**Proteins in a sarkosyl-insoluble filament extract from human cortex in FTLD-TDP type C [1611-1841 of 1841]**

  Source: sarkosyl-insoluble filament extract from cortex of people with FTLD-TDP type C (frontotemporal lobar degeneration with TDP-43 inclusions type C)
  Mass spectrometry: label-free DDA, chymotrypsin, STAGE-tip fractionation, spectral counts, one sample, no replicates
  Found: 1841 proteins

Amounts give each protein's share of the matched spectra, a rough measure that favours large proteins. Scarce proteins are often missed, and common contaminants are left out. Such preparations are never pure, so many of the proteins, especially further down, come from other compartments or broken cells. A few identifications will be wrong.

1611. TBRG4 – FAST kinase domain-containing protein 4 [Q969Z0]; 75 ppm
1612. CBX5 – Chromobox protein homolog 5 [P45973]; 75 ppm
1613. GIMAP1 – GTPase IMAP family member 1 [Q8WWP7]; 75 ppm
1614. NMNAT3 – Nicotinamide/nicotinic acid mononucleotide adenylyltransferase 3 [Q96T66]; 75 ppm
1615. TIMM21 – Mitochondrial import inner membrane translocase subunit Tim21 [Q9BVV7]; 75 ppm
1616. SKIC8 – Superkiller complex protein 8 [Q9GZS3]; 75 ppm
1617. DNAJC11 – DnaJ homolog subfamily C member 11 [Q9NVH1]; 75 ppm
1618. MSI2 – RNA-binding protein Musashi homolog 2 [Q96DH6]; 75 ppm
1619. LSM12 – Protein LSM12 [Q3MHD2]; 75 ppm
1620. DPY19L1 – Protein C-mannosyl-transferase DPY19L1 [Q2PZI1]; 75 ppm
1621. SMARCB1 – SWI/SNF-related matrix-associated actin-dependent regulator of chromatin subfamily B member 1 [Q12824]; 75 ppm
1622. CAMLG – Guided entry of tail-anchored proteins factor CAMLG [P49069]; 75 ppm
1623. WFS1 – Wolframin [O76024]; 75 ppm
1624. RPL36 – Large ribosomal subunit protein eL36 [Q9Y3U8]; 75 ppm
1625. WNK2 – Serine/threonine-protein kinase WNK2 [Q9Y3S1]; 75 ppm
1626. ZMIZ1 – Zinc finger MIZ domain-containing protein 1 [Q9ULJ6]; 75 ppm
1627. NDUFA12 – NADH dehydrogenase [ubiquinone] 1 alpha subcomplex subunit 12 [Q9UI09]; 75 ppm
1628. CHORDC1 – Cysteine and histidine-rich domain-containing protein 1 [Q9UHD1]; 75 ppm
1629. DYNLRB1 – Dynein light chain roadblock-type 1 [Q9NP97]; 75 ppm
1630. ANKH – Mineralization regulator ANKH [Q9HCJ1]; 75 ppm
1631. REEP1 – Receptor expression-enhancing protein 1 [Q9H902]; 75 ppm
1632. GAREM1 – GRB2-associated and regulator of MAPK protein 1 [Q9H706]; 75 ppm
1633. MRPL46 – Large ribosomal subunit protein mL46 [Q9H2W6]; 75 ppm
1634. CMPK1 – UMP-CMP kinase [P30085]; 75 ppm
1635. MPST – 3-mercaptopyruvate sulfurtransferase [P25325]; 75 ppm
1636. RPS15 – Small ribosomal subunit protein uS19 [P62841]; 75 ppm
1637. CCAR2 – Cell cycle and apoptosis regulator protein 2 [Q8N163]; 75 ppm
1638. MRPL13 – Large ribosomal subunit protein uL13m [Q9BYD1]; 75 ppm
1639. PAFAH2 – Platelet-activating factor acetylhydrolase 2, cytoplasmic [Q99487]; 75 ppm
1640. ATP5MK – ATP synthase F(0) complex subunit k, mitochondrial [Q96IX5]; 75 ppm
1641. ABHD14B – Putative protein-lysine deacylase ABHD14B [Q96IU4]; 75 ppm
1642. OSTF1 – Osteoclast-stimulating factor 1 [Q92882]; 75 ppm
1643. DHX38 – Pre-mRNA-splicing factor ATP-dependent RNA helicase PRP16 [Q92620]; 75 ppm
1644. THOC2 – THO complex subunit 2 [Q8NI27]; 75 ppm
1645. JAGN1 – Protein jagunal homolog 1 [Q8N5M9]; 75 ppm
1646. HOMER1 – Homer protein homolog 1 [Q86YM7]; 75 ppm
1647. COX5B – Cytochrome c oxidase subunit 5B, mitochondrial [P10606]; 75 ppm
1648. ADCK5 – Uncharacterized aarF domain-containing protein kinase 5 [Q3MIX3]; 75 ppm
1649. PDCD11 – Protein RRP5 homolog [Q14690]; 75 ppm
1650. PICALM – Phosphatidylinositol-binding clathrin assembly protein [Q13492]; 75 ppm
1651. CRYZ – Quinone oxidoreductase [Q08257]; 75 ppm
1652. PMP22 – Peripheral myelin protein 22 [Q01453]; 75 ppm
1653. REEP5 – Receptor expression-enhancing protein 5 [Q00765]; 75 ppm
1654. MRPS34 – Small ribosomal subunit protein mS34 [P82930]; 75 ppm
1655. EIF4G2 – Eukaryotic translation initiation factor 4 gamma 2 [P78344]; 75 ppm
1656. TMEM38A – Trimeric intracellular cation channel type A [Q9H6F2]; 75 ppm
1657. TBC1D17 – TBC1 domain family member 17 [Q9HA65]; 75 ppm
1658. MTPAP – Poly(A) RNA polymerase, mitochondrial [Q9NVV4]; 75 ppm
1659. TEX10 – Testis-expressed protein 10 [Q9NXF1]; 75 ppm
1660. ANXA1 – Annexin A1 [P04083]; 75 ppm
1661. ALDH1A1 – Aldehyde dehydrogenase 1A1 [P00352]; 75 ppm
1662. NDUFA3 – NADH dehydrogenase [ubiquinone] 1 alpha subcomplex subunit 3 [O95167]; 75 ppm
1663. DHRS3 – Short-chain dehydrogenase/reductase 3 [O75911]; 75 ppm
1664. SEC22B – Vesicle-trafficking protein SEC22b [O75396]; 75 ppm
1665. AKAP10 – A-kinase anchor protein 10, mitochondrial [O43572]; 75 ppm
1666. CYB5R1 – NADH-cytochrome b5 reductase 1 [Q9UHQ9]; 75 ppm
1667. SAR1B – Small COPII coat GTPase SAR1B [Q9Y6B6]; 75 ppm
1668. IGHG2 – Immunoglobulin heavy constant gamma 2 [P01859]; 75 ppm
1669. AK3 – GTP:AMP phosphotransferase AK3, mitochondrial [Q9UIJ7]; 75 ppm
1670. DPYSL3 – Dihydropyrimidinase-related protein 3 [Q14195]; 75 ppm
1671. MARK3 – MAP/microtubule affinity-regulating kinase 3 [P27448]; 75 ppm
1672. ELAVL2 – ELAV-like protein 2 [Q12926]; 75 ppm
1673. SLC30A1 – Proton-coupled zinc antiporter SLC30A1 [Q9Y6M5]; 75 ppm
1674. C2CD2 – C2 domain-containing protein 2 [Q9Y426]; 75 ppm
1675. UQCR10 – Cytochrome b-c1 complex subunit 9 [Q9UDW1]; 75 ppm
1676. MRPL27 – Large ribosomal subunit protein bL27m [Q9P0M9]; 75 ppm
1677. MTARC2 – Mitochondrial amidoxime reducing component 2 [Q969Z3]; 75 ppm
1678. ANKRD44 – Serine/threonine-protein phosphatase 6 regulatory ankyrin repeat subunit B [Q8N8A2]; 75 ppm
1679. CUL5 – Cullin-5 [Q93034]; 75 ppm
1680. RAB8B – Ras-related protein Rab-8B [Q92930]; 75 ppm
1681. TRAPPC10 – Trafficking protein particle complex subunit 10 [P48553]; 75 ppm
1682. ADORA1 – Adenosine receptor A1 [P30542]; 75 ppm
1683. ADSS2 – Adenylosuccinate synthetase isozyme 2 [P30520]; 75 ppm
1684. C6orf47 – Uncharacterized protein C6orf47 [O95873]; 75 ppm
1685. SNX4 – Sorting nexin-4 [O95219]; 75 ppm
1686. PALM – Paralemmin-1 [O75781]; 75 ppm
1687. DPM1 – Dolichol-phosphate mannosyltransferase subunit 1 [O60762]; 75 ppm
1688. ADGRB3 – Adhesion G protein-coupled receptor B3 [O60242]; 75 ppm
1689. GPAA1 – GPI-anchor transamidase component GPAA1 [O43292]; 75 ppm
1690. PRODH – Proline dehydrogenase 1, mitochondrial [O43272]; 75 ppm
1691. ABLIM1 – Actin-binding LIM protein 1 [O14639]; 75 ppm
1692. MRPL48 – Large ribosomal subunit protein mL48 [Q96GC5]; 75 ppm
1693. NUBPL – Iron-sulfur cluster transfer protein NUBPL [Q8TB37]; 75 ppm
1694. PLCD3 – 1-phosphatidylinositol 4,5-bisphosphate phosphodiesterase delta-3 [Q8N3E9]; 75 ppm
1695. CDC42BPA – Serine/threonine-protein kinase MRCK alpha [Q5VT25]; 75 ppm
1696. KYAT1 – Kynurenine--oxoglutarate transaminase 1 [Q16773]; 75 ppm
1697. MAP2K2 – Dual specificity mitogen-activated protein kinase kinase 2 [P36507]; 75 ppm
1698. SLC16A1 – Monocarboxylate transporter 1 [P53985]; 75 ppm
1699. ABCE1 – ATP-binding cassette sub-family E member 1 [P61221]; 75 ppm
1700. BDH1 – D-beta-hydroxybutyrate dehydrogenase, mitochondrial [Q02338]; 75 ppm
1701. RAVER1 – Ribonucleoprotein PTB-binding 1 [Q8IY67]; 75 ppm
1702. ZNF385A – Zinc finger protein 385A [Q96PM9]; 75 ppm
1703. ABHD11 – sn-1-specific diacylglycerol lipase ABHD11 [Q8NFV4]; 75 ppm
1704. RBM15B – Putative RNA-binding protein 15B [Q8NDT2]; 75 ppm
1705. CPSF7 – Cleavage and polyadenylation specificity factor subunit 7 [Q8N684]; 75 ppm
1706. CBR4 – 3-oxoacyl-[acyl-carrier-protein] reductase [Q8N4T8]; 75 ppm
1707. XRN1 – 5'-3' exoribonuclease 1 [Q8IZH2]; 75 ppm
1708. DOCK3 – Dedicator of cytokinesis protein 3 [Q8IZD9]; 75 ppm
1709. TIAM2 – Rho guanine nucleotide exchange factor TIAM2 [Q8IVF5]; 75 ppm
1710. TAP2 – Antigen peptide transporter 2 [Q03519]; 75 ppm
1711. B3GLCT – Beta-1,3-glucosyltransferase [Q6Y288]; 75 ppm
1712. PAOX – Peroxisomal N(1)-acetyl-spermine/spermidine oxidase [Q6QHF9]; 75 ppm
1713. PRRT3 – Proline-rich transmembrane protein 3 [Q5FWE3]; 75 ppm
1714. PON2 – Serum paraoxonase/arylesterase 2 [Q15165]; 75 ppm
1715. RAB3GAP1 – Rab3 GTPase-activating protein catalytic subunit [Q15042]; 75 ppm
1716. PPP2R5D – Serine/threonine-protein phosphatase 2A 56 kDa regulatory subunit delta isoform [Q14738]; 75 ppm
1717. CIRBP – Cold-inducible RNA-binding protein [Q14011]; 75 ppm
1718. STXBP5L – Syntaxin-binding protein 5-like [Q9Y2K9]; 75 ppm
1719. APPL2 – DCC-interacting protein 13-beta [Q8NEU8]; 75 ppm
1720. NDN – Necdin [Q99608]; 75 ppm
1721. HDAC6 – Protein deacetylase HDAC6 [Q9UBN7]; 75 ppm
1722. PABPC1L2A – Polyadenylate-binding protein 1-like 2 [Q5JQF8]; 75 ppm
1723. TYSND1 – Peroxisomal leader peptide-processing protease [Q2T9J0]; 75 ppm
1724. SNTB2 – Beta-2-syntrophin [Q13425]; 75 ppm
1725. BLVRA – Biliverdin reductase A [P53004]; 75 ppm
1726. INPP1 – Inositol polyphosphate 1-phosphatase [P49441]; 75 ppm
1727. ARRB1 – Beta-arrestin-1 [P49407]; 75 ppm
1728. MAT2A – S-adenosylmethionine synthase isoform type-2 [P31153]; 75 ppm
1729. LAP3 – Cytosol aminopeptidase [P28838]; 75 ppm
1730. GART – Trifunctional purine biosynthetic protein adenosine-3 [P22102]; 75 ppm
1731. PSAP – Prosaposin [P07602]; 75 ppm
1732. CAPN1 – Calpain-1 catalytic subunit [P07384]; 75 ppm
1733. RAB39B – Ras-related protein Rab-39B [Q96DA2]; 75 ppm
1734. ACTN4 – Alpha-actinin-4 [O43707]; 75 ppm
1735. RBP7 – Retinoid-binding protein 7 [Q96R05]; 75 ppm
1736. CHMP4B – Charged multivesicular body protein 4b [Q9H444]; 75 ppm
1737. FAIM – Fas apoptotic inhibitory molecule 1 [Q9NVQ4]; 75 ppm
1738. NSFL1C – NSFL1 cofactor p47 [Q9UNZ2]; 75 ppm
1739. RRP12 – RRP12-like protein [Q5JTH9]; 75 ppm
1740. TECPR1 – Tectonin beta-propeller repeat-containing protein 1 [Q7Z6L1]; 75 ppm
1741. ERMN – Ermin [Q8TAM6]; 75 ppm
1742. PSMB5 – Proteasome subunit beta type-5 [P28074]; 75 ppm
1743. NAE1 – NEDD8-activating enzyme E1 regulatory subunit [Q13564]; 75 ppm
1744. PLCD1 – 1-phosphatidylinositol 4,5-bisphosphate phosphodiesterase delta-1 [P51178]; 75 ppm
1745. HINT3 – Adenosine 5'-monophosphoramidase HINT3 [Q9NQE9]; 75 ppm
1746. ARAP1 – Arf-GAP with Rho-GAP domain, ANK repeat and PH domain-containing protein 1 [Q96P48]; 75 ppm
1747. UBE3B – Ubiquitin-protein ligase E3B [Q7Z3V4]; 75 ppm
1748. PLD1 – Phospholipase D1 [Q13393]; 75 ppm
1749. PPT1 – Palmitoyl-protein thioesterase 1 [P50897]; 75 ppm
1750. RPL10 – Large ribosomal subunit protein uL16 [P27635]; 75 ppm
1751. TFG – Protein TFG [Q92734]; 75 ppm
1752. ASMTL – Probable bifunctional dTTP/UTP pyrophosphatase/methyltransferase protein [O95671]; 75 ppm
1753. DDAH1 – N(G),N(G)-dimethylarginine dimethylaminohydrolase 1 [O94760]; 75 ppm
1754. GIPC1 – PDZ domain-containing protein GIPC1 [O14908]; 75 ppm
1755. ABHD17B – Alpha/beta hydrolase domain-containing protein 17B [Q5VST6]; 75 ppm
1756. ARFGAP1 – ADP-ribosylation factor GTPase-activating protein 1 [Q8N6T3]; 75 ppm
1757. OSBPL1A – Oxysterol-binding protein-related protein 1 [Q9BXW6]; 75 ppm
1758. PLEKHA2 – Pleckstrin homology domain-containing family A member 2 [Q9HB19]; 75 ppm
1759. NUDCD1 – NudC domain-containing protein 1 [Q96RS6]; 75 ppm
1760. NAP1L4 – Nucleosome assembly protein 1-like 4 [Q99733]; 75 ppm
1761. SPATA20 – Spermatogenesis-associated protein 20 [Q8TB22]; 75 ppm
1762. SEC24B – Protein transport protein Sec24B [O95487]; 75 ppm
1763. PTPN11 – Tyrosine-protein phosphatase non-receptor type 11 [Q06124]; 75 ppm
1764. AMPD2 – AMP deaminase 2 [Q01433]; 75 ppm
1765. SNRPD1 – Small nuclear ribonucleoprotein Sm D1 [P62314]; 75 ppm
1766. COPZ1 – Coatomer subunit zeta-1 [P61923]; 75 ppm
1767. PRKAG1 – 5'-AMP-activated protein kinase subunit gamma-1 [P54619]; 75 ppm
1768. LIMK1 – LIM domain kinase 1 [P53667]; 75 ppm
1769. CHN2 – Beta-chimaerin [P52757]; 75 ppm
1770. HCFC1 – Host cell factor 1 [P51610]; 75 ppm
1771. MSH2 – DNA mismatch repair protein Msh2 [P43246]; 75 ppm
1772. MPV17 – Mitochondrial inner membrane protein Mpv17 [P39210]; 75 ppm
1773. FECH – Ferrochelatase, mitochondrial [P22830]; 75 ppm
1774. S1PR1 – Sphingosine 1-phosphate receptor 1 [P21453]; 75 ppm
1775. ACO1 – Cytoplasmic aconitate hydratase [P21399]; 75 ppm
1776. VCL – Vinculin [P18206]; 75 ppm
1777. POR – NADPH--cytochrome P450 reductase [P16435]; 75 ppm
1778. COX7A2 – Cytochrome c oxidase subunit 7A2, mitochondrial [P14406]; 75 ppm
1779. UNG – Uracil-DNA glycosylase [P13051]; 75 ppm
1780. NSUN2 – RNA cytosine C(5)-methyltransferase NSUN2 [Q08J23]; 75 ppm
1781. DMWD – Dystrophia myotonica WD repeat-containing protein [Q09019]; 75 ppm
1782. UBE2V1 – Ubiquitin-conjugating enzyme E2 variant 1 [Q13404]; 75 ppm
1783. CRACDL – CRACD-like protein [Q6NV74]; 75 ppm
1784. C2orf69 – Mitochondrial protein C2orf69 [Q8N8R5]; 75 ppm
1785. CYP4X1 – Cytochrome P450 4X1 [Q8N118]; 75 ppm
1786. UBR2 – E3 ubiquitin-protein ligase UBR2 [Q8IWV8]; 75 ppm
1787. STK32C – Serine/threonine-protein kinase 32C [Q86UX6]; 75 ppm
1788. HUWE1 – E3 ubiquitin-protein ligase HUWE1 [Q7Z6Z7]; 75 ppm
1789. FAM171B – Protein FAM171B [Q6P995]; 75 ppm
1790. C8orf82 – UPF0598 protein C8orf82 [Q6P1X6]; 75 ppm
1791. ECPAS – Proteasome adapter and scaffold protein ECM29 [Q5VYK3]; 75 ppm
1792. CUL1 – Cullin-1 [Q13616]; 75 ppm
1793. VPS53 – Vacuolar protein sorting-associated protein 53 homolog [Q5VIR6]; 75 ppm
1794. RBM26 – RNA-binding protein 26 [Q5T8P6]; 75 ppm
1795. FKBP15 – FK506-binding protein 15 [Q5T1M5]; 75 ppm
1796. EMC4 – ER membrane protein complex subunit 4 [Q5J8M3]; 75 ppm
1797. CDC37 – Hsp90 co-chaperone Cdc37 [Q16543]; 75 ppm
1798. PAFAH1B3 – Platelet-activating factor acetylhydrolase IB subunit alpha1 [Q15102]; 75 ppm
1799. CUL2 – Cullin-2 [Q13617]; 75 ppm
1800. SNRNP70 – U1 small nuclear ribonucleoprotein 70 kDa [P08621]; 75 ppm
1801. PDE8B – High affinity cAMP-specific and IBMX-insensitive 3',5'-cyclic phosphodiesterase 8B [O95263]; 75 ppm
1802. SLC25A23 – Mitochondrial adenyl nucleotide antiporter SLC25A23 [Q9BV35]; 75 ppm
1803. LETM1 – Mitochondrial proton/calcium exchanger protein [O95202]; 75 ppm
1804. RAB4A – Ras-related protein Rab-4A [P20338]; 75 ppm
1805. PTPRD – Receptor-type tyrosine-protein phosphatase delta [P23468]; 75 ppm
1806. DDX39B – Spliceosome RNA helicase DDX39B [Q13838]; 75 ppm
1807. CAMK4 – Calcium/calmodulin-dependent protein kinase type IV [Q16566]; 75 ppm
1808. RAB22A – Ras-related protein Rab-22A [Q9UL26]; 75 ppm
1809. HBS1L – HBS1-like protein [Q9Y450]; 75 ppm
1810. SPG7 – Mitochondrial inner membrane m-AAA protease component paraplegin [Q9UQ90]; 75 ppm
1811. NAGK – N-acetyl-D-glucosamine kinase [Q9UJ70]; 75 ppm
1812. SEPTIN9 – Septin-9 [Q9UHD8]; 75 ppm
1813. TMOD2 – Tropomodulin-2 [Q9NZR1]; 75 ppm
1814. FAM120A – Constitutive coactivator of PPAR-gamma-like protein 1 [Q9NZB2]; 75 ppm
1815. MRPL39 – Large ribosomal subunit protein mL39 [Q9NYK5]; 75 ppm
1816. GIMAP4 – GTPase IMAP family member 4 [Q9NUV9]; 75 ppm
1817. VAT1L – Synaptic vesicle membrane protein VAT-1 homolog-like [Q9HCJ6]; 75 ppm
1818. SLC25A19 – Mitochondrial thiamine pyrophosphate carrier [Q9HC21]; 75 ppm
1819. RNPEP – Aminopeptidase B [Q9H4A4]; 75 ppm
1820. XRN2 – 5'-3' exoribonuclease 2 [Q9H0D6]; 75 ppm
1821. RBBP7 – Histone-binding protein RBBP7 [Q16576]; 75 ppm
1822. PPP2R2C – Serine/threonine-protein phosphatase 2A 55 kDa regulatory subunit B gamma isoform [Q9Y2T4]; 75 ppm
1823. MACF1 – Microtubule-actin cross-linking factor 1, isoforms 6/7 [O94854]; 75 ppm
1824. NDUFA1 – NADH dehydrogenase [ubiquinone] 1 alpha subcomplex subunit 1 [O15239]; 75 ppm
1825. LTN1 – E3 ubiquitin-protein ligase listerin [O94822]; 75 ppm
1826. NDUFS6 – NADH dehydrogenase [ubiquinone] iron-sulfur protein 6, mitochondrial [O75380]; 75 ppm
1827. GGCT – Gamma-glutamylcyclotransferase [O75223]; 75 ppm
1828. SRGAP2 – SLIT-ROBO Rho GTPase-activating protein 2 [O75044]; 75 ppm
1829. PFKFB2 – 6-phosphofructo-2-kinase/fructose-2,6-bisphosphatase 2 [O60825]; 75 ppm
1830. GET3 – ATPase GET3 [O43681]; 75 ppm
1831. SEPTIN4 – Septin-4 [O43236]; 75 ppm
1832. RIMBP2 – RIMS-binding protein 2 [O15034]; 75 ppm
1833. PPFIA4 – Liprin-alpha-4 [O75335]; 75 ppm
1834. MRAS – Ras-related protein M-Ras [O14807]; 75 ppm
1835. CHD2 – Chromodomain-helicase-DNA-binding protein 2 [O14647]; 75 ppm
1836. EIF1AY – Eukaryotic translation initiation factor 1A, Y-chromosomal [O14602]; 75 ppm
1837. MEN1 – Menin [O00255]; 75 ppm
1838. NDUFS8 – NADH dehydrogenase [ubiquinone] iron-sulfur protein 8, mitochondrial [O00217]; 75 ppm
1839. KIF2A – Kinesin-like protein KIF2A [O00139]; 75 ppm
1840. KCTD12 – BTB/POZ domain-containing protein KCTD12 [Q96CX2]; 75 ppm
1841. ACAD8 – Isobutyryl-CoA dehydrogenase, mitochondrial [Q9UKU7]; 75 ppm